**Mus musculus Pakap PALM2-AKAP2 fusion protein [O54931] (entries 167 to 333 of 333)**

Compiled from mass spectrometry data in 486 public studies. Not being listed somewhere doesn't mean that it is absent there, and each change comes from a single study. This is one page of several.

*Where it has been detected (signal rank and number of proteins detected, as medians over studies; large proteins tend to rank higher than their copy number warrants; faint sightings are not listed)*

  naive CD8+ T cells	no. 2800 of 4300 (1 study)
  marginal zone B cells	no. 3100 of 4900 (1 study)
  ileum	no. 3500 of 6100 (1 study)
  splenic marginal zone B cells	no. 3100 of 4900 (1 study)
  pancreatic islets	no. 3300 of 5500 (1 study)
  nucleus accumbens	no. 3300 of 5400 (1 study)
  cortical neurons (Mus musculus with West Nile virus)	no. 3200 of 4800 (1 study)
  cultured microglia	no. 3900 of 7000 (1 study)
  colon epithelium (Mus musculus with Citrobacter rodentium)	no. 3700 of 6300 (1 study)
  colon (Mus musculus with Citrobacter rodentium)	no. 3200 of 4700 (1 study)
  CD8+ T cells	no. 3900 of 6800 (3 studies, 760 to 4700)
  bone marrow	no. 3800 of 6200 (1 study)
  testis	no. 4600 of 8400 (3 studies, 1000 to 5400)
  mammary xenograft tumor (Homo sapiens with Mus musculus)	no. 4700 of 8100 (1 study)
  spermatogonia	no. 4600 of 7300 (1 study)
  bone marrow-derived macrophages	no. 4900 of 8000 (2 studies, 4400 to 5400)
  CD4+ T cells	no. 4700 of 7100 (1 study)
  retina	no. 5000 of 7700 (1 study)

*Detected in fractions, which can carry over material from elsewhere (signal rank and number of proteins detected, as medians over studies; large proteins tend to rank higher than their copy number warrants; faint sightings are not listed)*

  lung, nuclear extract	no. 120 of 7400 (1 study)
  lung, soluble fraction	no. 170 of 1900 (1 study)
  lung, insoluble fraction	no. 180 of 2000 (1 study)
  small intestinal epithelial cells, membranes	no. 370 of 6400 (1 study)
  lung, integral membranes	no. 320 of 2200 (1 study)
  small intestinal epithelial cells, cytosol	no. 600 of 4900 (1 study)
  heart left ventricle, soluble fraction	no. 670 of 5500 (1 study)
  hippocampus, synaptosomes	no. 630 of 4900 (4 studies, 590 to 1200)
  GT1-7 cells, mitochondria	no. 570 of 3400 (1 study)
  C2C12 cells, nucleus	no. 780 of 5800 (1 study)
  cerebral cortex, synaptosomes	no. 830 of 6400 (2 studies, 750 to 900)
  cancer-associated fibroblasts, culture medium	no. 660 of 3400 (1 study)
  cerebral cortex, synaptoneurosomes	no. 1100 of 8600 (1 study)
  kidney, nuclear extract	no. 990 of 7200 (1 study)
  heart, membranes	no. 840 of 4900 (1 study)
  embryonic stem cells, nucleus	no. 860 of 4900 (2 studies)
  inferior colliculus, synaptosome-enriched P2 fraction	no. 860 of 4700 (1 study)
  hippocampus, FACS-sorted mossy fiber synaptosomes	no. 650 of 2400 (1 study)
  lung, extracellular vesicles	no. 810 of 3600 (1 study)
  spinal cord, insoluble fraction	no. 850 of 3800 (1 study)
  brain, synaptoneurosomes	no. 910 of 4300 (1 study)
  dermal microvascular endothelial cells, extracellular vesicles	no. 810 of 3300 (1 study)
  astrocytes, culture medium	no. 840 of 3400 (1 study)
  brain and spinal cord, myelin	no. 1000 of 4400 (1 study)
  mesothelial cells, membranes	no. 1200 of 6000 (1 study)
  frontal cortex, synaptosomes	no. 850 of 3000 (1 study)
  hippocampus, cytosol	no. 1400 of 7800 (1 study)
  brain, membranes	no. 1000 of 3900 (3 studies, 900 to 1000)
  brown adipose tissue, mitochondria	no. 1100 of 4300 (1 study)
  GT1-7 cells, light organelle pellet	no. 1000 of 3500 (1 study)
  cerebral cortex, cytosol	no. 1600 of 8200 (1 study)
  C2C12 cells, cytoplasm	no. 2000 of 6900 (1 study)

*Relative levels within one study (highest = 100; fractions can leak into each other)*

  lung 100, telencephalon 64, kidney 59, cerebellum 59, down to skeletal muscle 26
  brain 100, kidney 11, liver 7
  lung 100, spleen 8, thymus 1
  lung 100, kidney 45, heart 32, gonadal adipose tissue 24, down to bone marrow 4

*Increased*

  primary B cells from mouse lymph nodes, activated in culture | LPS + IL-4 stimulation vs naive | 3.9× (n=3)
  CD19+ B cells sorted from lymph nodes of adult C57BL/6 mice | LPS and IL-4 (24 h) vs naive | 3.1× (n=3)
  splenic CD23+ B cells from mice, purified and stimulated in vitro | TLR9 ligand added vs none, in wild-type B cells stimulated with anti-IgM and anti-CD40 | 2.3× (n=4)
  splenic CD23+ B cells from mice, purified and stimulated in vitro | TLR9 ligand added vs none, in Rock1 knockout B cells stimulated with anti-IgM and anti-CD40 | 2.5× (n=4)
  B cells purified from lymph nodes of adult C57BL/6 mice | anti-CD40 + IL-4 (40 h) vs naive | 4.8× (n=3)
  single pre-implantation mouse embryos | FOXO inhibitor vs none, both under mTOR inhibitor for 5 days | 1.7× (n=4)
  cytoplasmic fraction of bone marrow cells from INR leukemic mice co-cultured with bone marrow endothelial cells | Compound 27 Elovl1 inhibitor (5 days) vs vehicle | 1.7× (n=3)
  brain of C57BL/6J mice | 4 weeks vs 1 week of age | 1.6× (n=9)
  interscapular brown adipose tissue of mice | high-fat diet vs normal chow diet | 1.3× (n=4)
  brown adipose tissue of mice | 12 weeks high-fat diet vs chow diet, in wild type | 1.3× (n=4)
  C2C12 mouse myoblast cells | Zbed6 knockout vs wild type | 2.4×
  cultured Kras-driven mouse cancer cells (PMXS vector control line) | interferon gamma vs untreated | 1.4× (n=3)
  decellularized extracellular matrix of colon from mice | DSS colitis day 10 vs healthy | 2× (n=5)
  EpCAM+ colonic epithelial cells sorted from distal colon of C57BL/6 mice | C. rodentium-attached vs non-attached cells, wild-type infection at 6 dpi | 1.5× (n=3)
  EpCAM+ colonic epithelial cells sorted from distal colon of C57BL/6 mice | C. rodentium-attached vs non-attached cells, CRM12 infection at 6 dpi | 1.5× (n=3)
  mouse EPP2 pancreatic cancer cells with doxycycline-induced Cas9 | Elp3 knockout vs control, both DMSO | 1.7× (n=5)
  mouse EPP2 pancreatic cancer cells with doxycycline-induced Cas9 | 50 nM rapamycin (40 h) vs DMSO in control cells | 1.7× (n=5)
  mouse EPP2 pancreatic cancer cells with doxycycline-induced Cas9 | Ctu1 knockout vs control, both with 50 nM rapamycin | 1.9× (n=5)
  mouse EPP2 pancreatic cancer cells with doxycycline-induced Cas9 | Elp3 knockout vs control, both with 50 nM rapamycin | 1.7× (n=5); this study has 2 more such comparisons
  hearts of 26-day-old Bud23 fl/fl mice | Bud23 knockout (Mck-Cre) vs Cre-negative littermate control | 3.4× (n=3)
  heart of young mice | cardiac-specific Cox10 knockout vs wild type | 1.5× (n=5)
  mouse Hepa1-6 hepatoma cells | 6-AN/Cys@ZIF-8 (24 h) vs untreated | 1.8× (n=4)
  inguinal white adipose tissue of adult male C57BL/6J mice | high-fat diet-induced obesity vs chow-fed control | 2.2× (n=5)
  cultured mouse keratinocytes co-cultured with dermal fibroblasts | Foxn1 overexpression vs GFP control, both in normoxia | 3.9×
  cultured mouse keratinocytes co-cultured with dermal fibroblasts | Foxn1 overexpression vs GFP control, both in hypoxia | 12×
  kidney of adult male C57BL/6 mice | sepsis-associated acute kidney injury vs sepsis without kidney injury, both 24 h after LPS | 1.6× (n=6)
  whole lenses of postnatal day 1 C57BL/6J mice vs whole lenses of embryonic day 15.5 C57BL/6J mice | postnatal day 1 vs embryonic day 15.5, wild type | 1.6× (n=3)
  whole lenses of postnatal day 30 C57BL/6J mice vs whole lenses of postnatal day 1 C57BL/6J mice | postnatal day 30 vs postnatal day 1, wild type | 1.5× (n=3)
  liver of mice | advanced NASH (fibrotic) vs normal | 1.6× (n=8)
  cytoplasmic fraction of livers from 3-month-old C57BL/6 mice | hepatocyte-specific Atg7 knockout vs control | 3.1×
  cytoplasmic fraction of livers from 3-month-old C57BL/6 mice | hepatocyte Atg7 knockout with p62 S351A vs control | 4.1×
  liver of mice | high-fat diet vs normal chow diet | 1.5× (n=8)
  mouse NIH-3T3 fibroblasts | valinomycin vs vehicle | 2.6× (n=3)
  pancreatic islets of female mice | beta-cell Vps41 knockout vs floxed control | 1.8× (n=3)
  primary myoblasts isolated from mouse gastrocnemius muscle and expanded in culture | ERK inhibitor (24 h) vs DMSO | 2.3× (n=3)
  subcutaneous white adipose tissue of adult male C57BL/6 mice | high-fat diet vs control diet | 1.9× (n=6)

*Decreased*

  primary B cells from mouse lymph nodes | activated vs naive | 2.4× (n=3)
  B cells purified from lymph nodes of adult C57BL/6 mice | anti-IgM (40 h) vs naive | 20× (n=3)
  B cells purified from lymph nodes of adult C57BL/6 mice | anti-IgM + anti-CD40 (40 h) vs naive | 2.4× (n=3)
  B cells purified from lymph nodes of adult C57BL/6 mice | anti-IgM + IL-4 (40 h) vs naive | 2.1× (n=3)
  CD8+ T cells from wild-type mice | CD3/CD28 stimulation for 48 h vs not stimulated, Foxk1 knockout | 2.2× (n=4)
  cerebellar synaptosomes of postnatal day 14 mice | Cstb knockout vs wild type | 1.5× (n=5)
  primary cortical neurons cultured from E16.5 C57BL/6 mouse embryos | NMDA-induced chemical LTD vs untreated | 1.5× (n=4)
  mouse embryonic fibroblasts and early iPSC colonies during reprogramming with Yamanaka factors | CYLD-deficient vs wild-type, day 4 of reprogramming | 1.6× (n=3)
  mouse embryonic fibroblasts and early iPSC colonies during reprogramming with Yamanaka factors | day 3 vs day 0 of reprogramming, wild-type | 1.6× (n=3)
  mouse embryonic fibroblasts and early iPSC colonies during reprogramming with Yamanaka factors | day 3 vs day 0 of reprogramming, CYLD-deficient | 2× (n=3)
  mouse embryonic stem cells (E14TG2a) differentiated towards epiblast-like cells | 48 h of epiblast-like cell induction vs untreated | 7.3× (n=4)
  epiblast-like cells differentiated for 48 h from mouse J1 embryonic stem cells vs naive mouse J1 embryonic stem cells cultured in 2i/LIF | epiblast-like cells (48 h differentiation) vs naive embryonic stem cells, both wild type | 2.9× (n=3)
  epididymal visceral white adipose tissue of mice | 8 weeks high-fat diet vs 8 weeks regular chow | 3.1× (n=5)
  epididymal visceral white adipose tissue of mice | 4 weeks high-fat diet then 4 weeks chow vs 8 weeks regular chow | 4.4× (n=5)
  mouse embryonic stem cell-derived gastruloids | 48 h vs 0 h | 1.6× (n=3)
  mouse embryonic stem cell-derived gastruloids | 72 h vs 0 h | quantified only in 0 h (n=3)
  mouse HL-1 cardiomyocyte cells | hypoxia (10% O2) 24 h vs normoxia | 2× (n=3)
  organic phase (non-RNA-bound) protein fraction (OOPS) of mouse iKras pancreatic ductal adenocarcinoma cells | Kras G12D induction (doxycycline 24 h) vs uninduced | 1.6× (n=8)
  immortalized adult-derived mouse microglial (IMG) cells | LPS (24 h) vs untreated, in Kdm5b knockout cells | 1.7× (n=3)
  intestinal epithelial cells isolated from the colon of mice | wild-type Citrobacter rodentium infection vs uninfected | 1.5× (n=2)
  cytoplasmic fraction of livers from 3-month-old C57BL/6 mice | p62 T352A knock-in vs p62 wild type, both with hepatocyte Atg7 knockout | 3.7×
  lung tissue of mice | bleomycin-induced fibrosis at day 28 vs healthy day 0 | 1.9× (n=4)
  lung tissue of mice | bleomycin vs saline, in Vcan heterozygous mice | 2.4× (n=3)
  lung of adult C57BL/6J mice | bleomycin (21 days) vs PBS, in wild type | 1.5× (n=3)
  primary hepatocytes isolated from liver of adult male C57BL/6NTac mice and 2D-cultured vs liver of adult male C57BL/6NTac mice | 24 h 2D culture of primary hepatocytes vs whole liver | 2.8× (n=8)

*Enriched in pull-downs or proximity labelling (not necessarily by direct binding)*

  anti-PKA phospho-substrate (RRXS/T) pull-downs from wild-type mouse brain | PKA phospho-substrate antibody pull-down vs IgG control | quantified only in PKA substrate IP (n=4)
  streptavidin pull-downs from brainstem of adult mice | TH-Cre;Rosa26-TurboID biotinylated-protein pull-down vs wild-type without TurboID | quantified only in TurboID mice (n=3)
  anti-AP-2 alpha and control IgG immunoprecipitates from cerebellum of 8-week-old wild-type mice | AP-2 alpha immunoprecipitation vs control IgG immunoprecipitation | quantified only in AP-2 alpha IP (n=4)
  anti-GR ChIP pull-downs from mouse embryonic fibroblasts | anti-GR pull-down vs IgG pull-down, in wild-type cells | quantified only in wild-type GR (n=3)
  streptavidin pull-downs of biotinylated proteins from mouse im-PSC-C2 pancreatic fibroblasts | BirA*-palladin proximity labelling vs BirA* control | 2.7× (n=3)
  chromatin immunoprecipitates from formaldehyde-crosslinked lung of C57BL/6N mice | BMAL1 pull-down vs IgG control, ZT4 | 2.5× (n=3)
  streptavidin pull-downs from medial forebrain bundle of adult mice with APEX2 expressed in dopaminergic neurons | APEX2 labeling vs APEX2-negative control | quantified only in MFB APEX2 (n=4)
  streptavidin pull-downs of APEX2-biotinylated proteins from the striatum of adult mice with Anxa1-Cre-targeted dopamine axons | Anxa1-Cre APEX2 pull-down vs Cre-negative control, Lrrk2 G2019S vehicle | 9.6× (n=3)
  streptavidin pull-downs of APEX2-biotinylated proteins from the substantia nigra pars compacta of adult mice with Anxa1-Cre-targeted dopamine neurons | Anxa1-Cre APEX2 pull-down vs Cre-negative control, Lrrk2 G2019S vehicle | 5.7× (n=3)
  streptavidin pull-downs from ventral midbrain of adult mice with APEX2 expressed in dopaminergic neurons | APEX2 labeling vs APEX2-negative control | quantified only in VM APEX2 (n=4)

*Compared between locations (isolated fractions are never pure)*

  Mus musculus | isolated brain endothelial cells vs full brain tissue | 6.8× higher (n=4)
  Mus musculus | hippocampus vs cerebral cortex | 1.5× higher (n=16)
  Mus musculus | kidney vs brain | 8.9× lower (n=2)
  Mus musculus nuclear extract | kidney vs liver, ZT4 | 6.4× higher (n=3)
  Mus musculus nuclear extract | kidney vs liver, ZT7 | 4.1× higher (n=3)
  Mus musculus nuclear extract | kidney vs liver, ZT10 | 2.8× higher (n=3)
  Mus musculus | liver vs kidney | 1.5× lower (n=4)
  Mus musculus | liver vs brain | 15× lower (n=2)
  Mus musculus | lung vs kidney | quantified only in lung (n=3)
  Mus musculus nuclear extract | lung vs liver, ZT7 | 38× higher (n=3)
  Mus musculus nuclear extract | lung vs liver, ZT10 | 48× higher (n=3)
  Mus musculus | mesangial cells vs endothelial cells | 2.5× lower (n=5)

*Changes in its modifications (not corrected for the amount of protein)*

  S191 phosphorylation (O54931): hippocampus of adult male C57BL/6N mice | pilocarpine-induced status epilepticus vs mock treatment, both 4 h after, diazepam given to both | 1.5× lower (n=4)
  S348 phosphorylation (O54931): mouse NIH3T3 cell clones stably expressing human Erk1 | day 3 vs day 1 after plating, Erk1 R84H | 3.6× lower (n=3)
  S348 phosphorylation (O54931): mouse NMuMG mammary epithelial cells stably expressing the indicated construct | full-length Fgfr2 overexpression vs GFP | 1.9× higher (n=4)
  S348 phosphorylation (O54931): mouse NMuMG mammary epithelial cells stably expressing the indicated construct | Fgfr2 lacking exon 18 overexpression vs GFP | 2.2× higher (n=4)
  S365 phosphorylation (B1AWV2): embryonic hearts of E13.5 mice | Dp1Tyb (three Dyrk1a copies) vs Dp1Tyb with Dyrk1a reduced to two copies | 1.6× higher (n=5)
  S682 phosphorylation (O54931): ULK1/ULK2 double knockout mouse embryonic fibroblasts | human ULK1 re-expression vs vector control, both starved in HBSS | 3.1× higher (n=5)
  S70 phosphorylation (O54931): hippocampus of adult male C57BL/6N mice | pilocarpine-induced status epilepticus vs mock treatment, both 4 h after, diazepam given to both | 1.3× higher (n=4)
  S936 phosphorylation (O54931): ULK1/ULK2 double knockout mouse embryonic fibroblasts | HBSS starvation (1 h) vs fed DMEM, in ULK1-re-expressing cells | 2.5× lower (n=5)
  S936 phosphorylation (O54931): Erk1-knockout, Erk2-null mouse embryonic stem cells expressing analogue-sensitive Erk2 Q103A and inducible cRAF-ErT2 | 4OHT induction of cRAF-ErT2 (2 h) vs non-induced, both with DMSO | 1.9× higher (n=3)
  S936 phosphorylation (O54931): hippocampus of adult male C57BL/6N mice | pilocarpine-induced status epilepticus vs mock treatment, both 4 h after, diazepam given to both | 1.3× higher (n=4)
  S936 phosphorylation (O54931): mouse NIH3T3 cell clones stably expressing human Erk1 | day 3 vs day 1 after plating, Erk1 R84H | 4.4× lower (n=3)
  S936 phosphorylation (O54931): mouse NIH3T3 cell clones stably expressing human Erk1 | BVD-523 vs no inhibitor, wild-type Erk1, day 3 | 6.1× lower (n=3)
  S936 phosphorylation (O54931): mouse NIH3T3 cell clones stably expressing human Erk1 | BVD-523 vs no inhibitor, Erk1 R84S, day 3 | 16× lower (n=3)
  S936 phosphorylation (O54931): mouse NMuMG mammary epithelial cells stably expressing the indicated construct | full-length Fgfr2 overexpression vs GFP | 1.5× higher (n=4)
  S964 phosphorylation (O54931): Erk1-knockout, Erk2-null mouse embryonic stem cells expressing analogue-sensitive Erk2 Q103A and inducible cRAF-ErT2 | 4OHT induction of cRAF-ErT2 (2 h) vs non-induced, both with DMSO | 2.6× higher (n=3)
  S964 phosphorylation (O54931): Erk1-knockout, Erk2-null mouse embryonic stem cells expressing analogue-sensitive Erk2 Q103A and inducible cRAF-ErT2 | 1-NM-PP1 vs DMSO pretreatment, both with 4OHT induction | 2.2× lower (n=3)
  S964 phosphorylation (O54931): hippocampus of adult male C57BL/6N mice | pilocarpine-induced status epilepticus vs mock treatment, both 4 h after, diazepam given to both | 1.8× higher (n=4)
  S964 phosphorylation (O54931): hippocampus of adult male C57BL/6N mice | pilocarpine-induced status epilepticus vs mock treatment, both 24 h after, diazepam given to both | 1.4× higher (n=4)
  S995 phosphorylation (O54931): ULK1/ULK2 double knockout mouse embryonic fibroblasts | HBSS starvation (1 h) vs fed DMEM, in ULK1-re-expressing cells | 1.7× lower (n=5)
  S995 phosphorylation (O54931): hippocampus of adult male C57BL/6N mice | pilocarpine-induced status epilepticus vs mock treatment, both 4 h after, diazepam given to both | 1.6× higher (n=4)
  S995 phosphorylation (O54931): mouse NMuMG mammary epithelial cells stably expressing the indicated construct | full-length Fgfr2 overexpression vs GFP | 1.7× higher (n=4)
  S995 phosphorylation (O54931): mouse NMuMG mammary epithelial cells stably expressing the indicated construct | Fgfr2 lacking exon 18 overexpression vs GFP | 1.6× higher (n=4)
  S995 phosphorylation (O54931): mouse NMuMG mammary epithelial cells stably expressing the indicated construct | Fgfr2 lacking exon 18 fused to Bicc1 vs full-length Fgfr2 fused to Bicc1 | 1.6× higher (n=3)
  T215 phosphorylation (O54931): ULK1/ULK2 double knockout mouse embryonic fibroblasts | HBSS starvation (1 h) vs fed DMEM, in ULK1-re-expressing cells | 1.9× lower (n=5)
  T215 phosphorylation (O54931): mouse NIH3T3 cell clones stably expressing human Erk1 | day 3 vs day 1 after plating, Erk1 R84H | 7× lower (n=3)
  T215 phosphorylation (O54931): mouse NIH3T3 cell clones stably expressing human Erk1 | day 3 vs day 1 after plating, Erk1 R84S | 3.5× lower (n=3)
  T830 phosphorylation (O54931): ULK1/ULK2 double knockout mouse embryonic fibroblasts | HBSS starvation (1 h) vs fed DMEM, in ULK1-re-expressing cells | 1.5× lower (n=5)
  T830 phosphorylation (O54931): hippocampus of adult male C57BL/6N mice | pilocarpine-induced status epilepticus vs mock treatment, both 4 h after, diazepam given to both | 1.4× higher (n=4)
  T830 phosphorylation (O54931): hippocampus of adult male C57BL/6N mice | pilocarpine-induced status epilepticus vs mock treatment, both 24 h after, diazepam given to both | 1.4× higher (n=4)
  T997 phosphorylation (O54931): hippocampus of adult male C57BL/6N mice | pilocarpine-induced status epilepticus vs mock treatment, both 4 h after, diazepam given to both | 1.4× higher (n=4)